Title: Transmembrane protein with metallophosphoesterase domain (TMPPE) in Homo sapiens

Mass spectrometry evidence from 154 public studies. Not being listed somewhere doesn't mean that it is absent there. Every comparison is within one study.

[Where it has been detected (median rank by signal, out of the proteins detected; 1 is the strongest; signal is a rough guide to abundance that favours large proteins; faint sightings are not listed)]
- iPSC-derived dopaminergic neurons	no. 920 of 8800 (1 study)
- colorectal cancer organoids	no. 1500 of 6400 (1 study)
- PEO1 cells	no. 1900 of 6300 (1 study)
- THP-1 macrophages	no. 2100 of 5500 (3 studies, 2000 to 2300)
- jejunal enterocytes	no. 2300 of 6200 (1 study)
- blood	no. 1800 of 3400 (1 study)
- hippocampus	no. 2400 of 5300 (1 study)
- skin organoid epidermis	no. 2800 of 7100 (1 study)
- embryoid bodies	no. 3200 of 8900 (1 study)
- pancreatic islets	no. 2900 of 6900 (1 study)
- bile duct	no. 2400 of 4600 (1 study)
- proximal tubular epithelial cells	no. 2900 of 6400 (1 study)
- THP-1 cells	no. 2900 of 6100 (5 studies, 1100 to 4200)
- bronchoalveolar lavage fluid	no. 2500 of 4600 (1 study)
- jejunal mucosa	no. 3200 of 6400 (1 study)
- NB4 cells	no. 2500 of 3800 (1 study)
- monocyte-derived macrophages	no. 3100 of 5800 (5 studies, 1800 to 4200)
- SK-N-BE(2) cells	no. 3500 of 7600 (1 study)
- PANC-1 cells	no. 3800 of 8400 (1 study)
- pancreas	no. 3300 of 6200 (1 study)
- MV4-11 cells	no. 3600 of 7400 (3 studies, 2900 to 5400)
- exocrine pancreas	no. 3400 of 6700 (1 study)
- substantia nigra	no. 3100 of 5200 (1 study)
- iPSC-derived neurons	no. 3700 of 6900 (3 studies, 3600 to 4700)
- umbilical vein endothelial cells	no. 3600 of 6500 (1 study)
- pancreatic tumor	no. 4000 of 7600 (1 study)
- N/TERT-1 keratinocytes	no. 3800 of 6900 (1 study)
- iPSC-derived endothelial cells	no. 3700 of 6700 (1 study)
- microglia	no. 3900 of 7200 (1 study)
- peripheral blood mononuclear cells	no. 3700 of 6500 (2 studies, 3000 to 4400)
- embryonic stem cells	no. 4300 of 8900 (1 study)
- iPSC-derived astrocytes	no. 3800 of 6800 (2 studies, 3100 to 4600)
- foreskin fibroblasts	no. 4400 of 8800 (1 study)
- K562 cells	no. 4000 of 7400 (6 studies, 3100 to 5000)
- Hs 578T cells	no. 3600 of 5800 (1 study)
- 1321N1 cells	no. 4900 of 11000 (1 study)
- intestinal epithelial cell monolayers	no. 3500 of 5500 (1 study)
- neutrophils	no. 3400 of 5000 (1 study)
- intestinal organoid monolayers (Homo sapiens with microbial community)	no. 3800 of 6300 (1 study)
- MEG-01 cells	no. 4100 of 7400 (1 study)
- articular chondrocytes	no. 4100 of 7200 (1 study)
- CD4+ T cells	no. 4200 of 7700 (2 studies, 3800 to 4700)
- OV231 cells	no. 4100 of 7200 (1 study)
- craniopharyngioma	no. 3600 of 5300 (1 study)
- jejunal enteroids	no. 4000 of 6700 (1 study)
- peripheral blood leukemia cells	no. 3700 of 5700 (2 studies, 3600 to 3800)
- peripheral blood AML blasts	no. 3700 of 5500 (1 study)
- head and neck squamous cell carcinoma tumor	no. 4800 of 9200 (1 study)
- HL-60 cells	no. 3700 of 5500 (2 studies)
- AML cells	no. 4000 of 6300 (2 studies, 3600 to 4500)
- Huh7 cells	no. 4700 of 8200 (5 studies, 2800 to 5000)
- SNU-387 cells	no. 4100 of 6300 (2 studies, 2800 to 5400)
- cancer-associated fibroblasts	no. 4200 of 6400 (1 study)
- blood outgrowth endothelial cells	no. 4800 of 8300 (1 study)
- T-REx-293 cells	no. 4900 of 8900 (1 study)
- iPSC-derived macrophages	no. 4400 of 7200 (2 studies, 3600 to 5300)
- SK-MEL-147 cells	no. 4700 of 8000 (1 study)
- placenta barrier model	no. 4400 of 7000 (1 study)
- U2OS cells	no. 5100 of 9300 (2 studies, 3800 to 6500)
- MCF-7 cells	no. 4800 of 8000 (2 studies, 4400 to 5100)
- BT-20 cells	no. 4800 of 8100 (1 study)
- OVCAR-3 cells	no. 5000 of 8700 (2 studies, 3600 to 6400)
- induced pluripotent stem cells	no. 4700 of 7900 (6 studies, 4300 to 5400)
- IMR-90 cells	no. 4600 of 7500 (1 study)
- hepatic stellate cells	no. 4300 of 6400 (1 study)
- KYSE-270 cells	no. 4900 of 8300 (1 study)
- liver endothelial cells	no. 5000 of 8400 (1 study)
- iPSC-derived cardiomyocytes	no. 5700 of 11000 (1 study)
- H441 cells	no. 4800 of 7600 (1 study)
- Huh7 cells (Homo sapiens with Severe acute respiratory syndrome coronavirus 2)	no. 4800 of 7600 (1 study)
- LNCaP cells	no. 4700 of 7400 (2 studies, 3600 to 5900)
- A549 cells	no. 4500 of 6500 (1 study)
- NCI-H2030 cells	no. 4900 of 7900 (1 study)
- HEK293T cells	no. 5300 of 9200 (2 studies, 4500 to 6200)
- aortic endothelial cells	no. 5100 of 8600 (1 study)
- endothelial colony forming cells	no. 5100 of 8300 (1 study)
- metastatic pancreatic ductal adenocarcinoma tumor	no. 4600 of 7000 (1 study)
- HepG2 cells	no. 5100 of 8200 (8 studies, middle half 4400 to 5400)
- liver sinusoidal endothelial cells	no. 4700 of 6800 (1 study)
- SW1463 cells	no. 5300 of 8600 (1 study)
- MDA-MB-231 cells	no. 5500 of 9300 (5 studies, 2400 to 6400)
- BLM cells	no. 5000 of 7700 (1 study)
- LPS141 cells	no. 5200 of 8200 (1 study)
- COR-L24 cells	no. 5300 of 8500 (1 study)
- colorectal tumor	no. 5800 of 10000 (1 study)
- NCI-H1568 cells	no. 4900 of 7200 (1 study)
- kidney endothelial cells	no. 5400 of 8500 (1 study)
- cardiac endothelial cells	no. 5400 of 8400 (1 study)
- HT-1080 cells	no. 5300 of 8200 (1 study)
- kidney tubular epithelial cells	no. 5600 of 9200 (1 study)
- SU.86.86 cells	no. 5200 of 7900 (1 study)
- glioma stem cells	no. 5500 of 8500 (2 studies, 4200 to 6700)
- Jurkat cells	no. 5100 of 7500 (3 studies, 4000 to 5400)
- brain endothelial cells	no. 5500 of 8500 (1 study)
- lung endothelial cells	no. 5500 of 8500 (1 study)
- LS1034 cells	no. 5300 of 7900 (1 study)
- trophectoderm-like cells	no. 5600 of 8600 (1 study)
- SK-MEL-2 cells	no. 5400 of 8000 (1 study)
- RC-K8 cells	no. 5400 of 7800 (1 study)
- TT cells	no. 5500 of 8100 (1 study)
- HUVEC	no. 5700 of 8900 (2 studies, 5400 to 6000)
- cultured cancer cells	no. 5600 of 8300 (1 study)
- NCI-H1975 cells	no. 5500 of 7900 (1 study)
- PSN1 cells	no. 5900 of 8900 (1 study)
- D283 Med cells	no. 6100 of 9600 (1 study)
- prefrontal cortex	no. 5800 of 8500 (1 study)
- SH-SY5Y cells	no. 5900 of 8700 (5 studies, 4700 to 6000)
- ovarian tumor	no. 6000 of 8900 (1 study)
- MIA PaCa-2 cells	no. 6000 of 8600 (1 study)
- LS180 cells	no. 6900 of 11000 (1 study)
- MDA-MB-468 cells	no. 7500 of 11000 (1 study)

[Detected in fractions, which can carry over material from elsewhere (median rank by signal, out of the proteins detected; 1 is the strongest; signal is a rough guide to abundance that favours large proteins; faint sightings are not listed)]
- induced pluripotent stem cells, mitochondria-enriched membranes	no. 960 of 3300 (1 study)

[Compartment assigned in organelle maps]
- endoplasmic reticulum, including peroxisome	HCC827 cells, NCI-H322 cells
- nucleus (UniProt gives membrane)	HEK293 cells
- endoplasmic reticulum	THP-1 cells

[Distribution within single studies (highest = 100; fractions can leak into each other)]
- MDA-MB-231 cells 100, SUM185PE cells 100, BT-549 cells 73, HCC1937 cells 68, down to HCC2157 cells 51
- COG-LL-355h cells 100, Kasumi-10 cells 100, TALL-104 cells 91, CCRF-CEM cells 90, down to 697 cells 29
- K562 cells 100, SK-MEL-147 cells 68, NCI-H2030 cells 60, LPS141 cells 54, down to A431 cells 22
- NOMO-1 cells 100, MOLM-16 cells 68, K562 cells 48
- fractions of MDA-MB-231 cells: blebbisomes 100, motile vesicles 97, large extracellular vesicles 73, small extracellular vesicles 15

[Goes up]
- CR-1-31-B (10 nM, 36 h) vs DMSO — human A375 melanoma cells — 1.5× (n=4)
- embryoid body differentiation vs undifferentiated stem cells — embryoid bodies differentiated from human HS980 embryonic stem cells vs human HS980 embryonic stem cells — 1.7× (n=3)
- auxin-induced UPF1 depletion (24 h) vs DMSO — human HCT116 cells with auxin-inducible degron-tagged UPF1 — 1.5× (n=4)
- chronic heat stress 39 °C for 1 day vs 37 °C, wild type — human HEK293T cells — 2× (n=3)
- chronic heat stress 39 °C for 4 days vs 37 °C, Hsp90α knockout — human HEK293T cells — 1.7× (n=3)
- PHD2 and GSTP1 double knockout vs control — human HT29 colorectal cancer cells — 2.2× (n=3)
- day 17 of differentiation vs day 0 — human induced pluripotent stem cells differentiated into keratinocytes in culture — 1.8× (n=5)
- apical-out suspension culture vs Matrigel culture, both in differentiation medium for 6 days — human jejunal enteroids derived from adult stem cells — 2× (n=4)
- LNCaP prostate cancer cells vs benign RWPE-1 cells, both in MEM — human LNCaP prostate cancer cells vs human RWPE-1 benign prostate epithelial cells — 1.7× (n=3)
- compound T (48 h) vs DMSO — human LNCaP cells — 1.9× (n=3)
- long-term estrogen-deprived (LTED) cells in their own estrogen-free medium vs parental cells in normal medium — human MCF7 breast cancer cells — 1.5× (n=3)
- CD44 siRNA knockdown vs control — human MDA-MB-468 breast cancer cells — 1.3× (n=3)
- sotorasib (5 days) vs DMSO — human pancreatic ductal adenocarcinoma cells — 1.5× (n=3)
- 500 nM brequinar (7 days) vs DMSO — human PaTu-8902 pancreatic cancer cells — 1.3× (n=3)
- 5 uM brequinar (7 days) vs DMSO — human PaTu-8902 pancreatic cancer cells — 1.5× (n=3)
- 5 uM brequinar (24 h) vs DMSO — human PaTu-8988T pancreatic cancer cells — 1.8× (n=3)
- PC3 prostate cancer cells vs benign RWPE-1 cells, both in MEM — human PC3 prostate cancer cells vs human RWPE-1 benign prostate epithelial cells — 1.8× (n=3)
- differentiated vs undifferentiated, wild type — human SH-SY5Y neuroblastoma cells — quantified only in Diff WT (n=3)
- PMA-differentiated M0 macrophages vs undifferentiated THP-1 monocytes — PMA-differentiated human THP-1 macrophages vs human THP-1 cells — 5.1× (n=3)
- IFN-γ (24 h) vs untreated control at 24 h — human U-2 OS osteosarcoma cells — quantified only in IFN-γ 24 h (n=3)
- TBXT-inhibiting DARPin D4 vs control DARPin E3_5, both with non-targeting sgRNA — human UM-Chor1 chordoma cells expressing Cas9 — 1.5× (n=3)
- TBXT-inhibiting DARPin D4 vs control DARPin E3_5, both with IGFBP3 knockout — human UM-Chor1 chordoma cells expressing Cas9 — 1.9× (n=3)

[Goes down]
- HA-tagged Orf9b expression vs mock, in wild-type cells — human HEK293 cells grown on galactose medium — quantified only in WT mock (n=4)
- 25 µM mitragynine (24 h) vs DMSO vehicle — human HT-29 colorectal adenocarcinoma cells — 1.6× (n=5)
- dengue virus 2 infection vs mock, in empty-vector control cells — human Huh7.5 hepatoma cells transduced with lentivirus — 2× (n=5)
- induced hepatocytes vs iPSCs, both control — induced hepatocytes differentiated from human iPSCs in culture vs human induced pluripotent stem cells — 1.9× (n=5)
- hepatocellular carcinoma vs intrahepatic cholangiocarcinoma on normal liver — fresh-frozen tumour tissue from patients with liver or bile duct cancers — 2.6× (n=6)
- large cell neuroendocrine carcinoma vs adenocarcinoma — early-stage non-small cell lung cancer tumours — 1.3× (n=10)
- radioresistant vs parental (radiosensitive) — human MDA-MB-231 triple-negative breast cancer cells — 5.5× (n=3)

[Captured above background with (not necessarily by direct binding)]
- x-alk-IAA probe with UV vs DMSO vehicle — neutravidin pull-downs of clicked probe-labeled proteins from human epithelial cancer cells — quantified only in x-alk-IAA UV (n=4)
- x-alk-IAA probe with UV vs without UV — neutravidin pull-downs of clicked probe-labeled proteins from human epithelial cancer cells — quantified only in x-alk-IAA UV (n=4)
- EMC1-myc (Bpa variants) pull-down vs empty vector control — anti-myc pull-downs from human HEK293T cells — 5.2× (n=4)
- mEGFP-SEC22B pull-down vs mEGFP alone pull-down — GFP-Trap pull-downs from lentivirally transduced human HUVECs — quantified only in SEC22B-GFP (n=3)
- OB-b3 probe vs parent compound OB-b alone — streptavidin-type (NeutrAvidin) enrichment of probe-labelled proteins from human SJSA-1 cells — quantified only in probe (n=4)

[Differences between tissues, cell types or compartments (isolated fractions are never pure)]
- membrane/organelle fraction vs cytosol, resting cells — Homo sapiens CD4+ T cells — 3.3× higher (n=3)
- isolated cerebral vessels vs bulk cortical tissue — cortical brain tissue of healthy adult humans — 9.7× higher (n=4)
- MoVes vs small EVs — extracellular vesicles from human MDA-MB-231 breast cancer cells — 6.9× higher (n=3)